## MIP08680p (vib), Drosophila melanogaster [Q9VDY8]

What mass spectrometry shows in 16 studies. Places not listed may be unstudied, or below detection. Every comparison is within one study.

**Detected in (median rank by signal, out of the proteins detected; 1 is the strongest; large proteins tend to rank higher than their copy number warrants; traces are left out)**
  head [no. 370 of 5300 (3 studies, 370 to 650)]
  prepupa [no. 530 of 6900 (1 study)]
  larva [no. 500 of 5100 (2 studies, 140 to 870)]
  embryo [no. 320 of 1600 (1 study)]
  testis [no. 800 of 5700 (1 study)]
  S2 cells (Drosophila melanogaster with Cricket paralysis virus) [no. 420 of 1400 (1 study)]
  S2 cells [no. 440 of 1400 (1 study)]
  S2R+ cells [no. 860 of 4200 (1 study)]
  whole body [no. 920 of 3100 (3 studies, 790 to 1100)]
  midgut [no. 640 of 1400 (3 studies, 530 to 760)]

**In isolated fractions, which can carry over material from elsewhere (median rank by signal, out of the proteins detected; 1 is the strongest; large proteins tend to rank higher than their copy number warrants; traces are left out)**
  brain, mitochondria [no. 220 of 2000 (1 study)]
  L2-4 cells, cytoplasm [no. 560 of 3300 (1 study)]
  L2-4 cells, membranes [no. 1000 of 3900 (1 study)]